# LOC100274039 (Early nodulin-like protein 16) in Zea mays

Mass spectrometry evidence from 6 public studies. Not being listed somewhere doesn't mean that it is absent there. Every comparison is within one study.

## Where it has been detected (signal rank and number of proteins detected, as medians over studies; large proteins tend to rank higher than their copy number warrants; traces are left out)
- leaf — #240 of 1500 (1 study)
- root (Zea mays with Herbaspirillum seropedicae) — #270 of 1000 (1 study)
- root — #530 of 1000 (3 studies, 120 to 1200)

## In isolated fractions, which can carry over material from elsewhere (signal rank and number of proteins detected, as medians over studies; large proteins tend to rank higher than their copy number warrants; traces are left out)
- root apoplast, apoplastic fluid — #160 of 1200 (1 study)

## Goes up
- drought (10 days) vs well-watered, in inbred B73 — RuBisCO-depleted leaf extracts of maize inbred B73 — 1.7× (n=3)
- low nitrogen (10% N) vs high nitrogen (100% N) — roots of popcorn inbred line L80 (low nitrogen use efficiency) at V6 stage — 2.3× (n=3)

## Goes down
- PEG osmotic stress vs control in tolerant line — leaves of popcorn maize seedlings of the osmotic-tolerant inbred line 1824-2 — 4.2× (n=3)
- PEG osmotic stress vs control in sensitive line — leaves of popcorn maize seedlings of the osmotic-sensitive inbred line 1877-3 — 3× (n=3)
- Herbaspirillum seropedicae HRC54 inoculation vs uninoculated — roots of maize seedlings (var. Dekalb 7815) grown in CaCl2 solution — 2.5× (n=3)